# Serine hydroxymethyltransferase___(1 of 3) 2.1.2.1 - Glycine hydroxymethyltransferase / Threonine aldolase (SHMT3) in Chlamydomonas reinhardtii [CHLRE_09g411900v5]

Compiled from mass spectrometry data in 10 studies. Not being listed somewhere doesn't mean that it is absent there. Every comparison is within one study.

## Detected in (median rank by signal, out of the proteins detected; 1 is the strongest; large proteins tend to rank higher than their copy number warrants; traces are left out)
* cultured cells; #450 of 1900 (9 studies, middle half 300 to 480)

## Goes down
* high light for 24 h vs normal light, in Chlamydomonas reinhardtii cells grown photoautotrophically in TP medium (strains CC-124, CC-125 and CC-4375 IFT46::YFP): 1.7x (n=12)

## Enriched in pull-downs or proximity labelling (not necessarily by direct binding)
* HA-tagged uS3 pull-down (chloramphenicol) vs wild-type untagged control pull-down, in anti-HA pull-downs from Chlamydomonas reinhardtii cells: 15x (n=3)

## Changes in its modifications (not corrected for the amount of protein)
* T201 phosphorylation (CHLRE_09g411900v5): high light for 24 h vs normal light, in Chlamydomonas reinhardtii cells grown photoautotrophically in TP medium (strains CC-124, CC-125 and CC-4375 IFT46::YFP): 4.6x lower (n=12)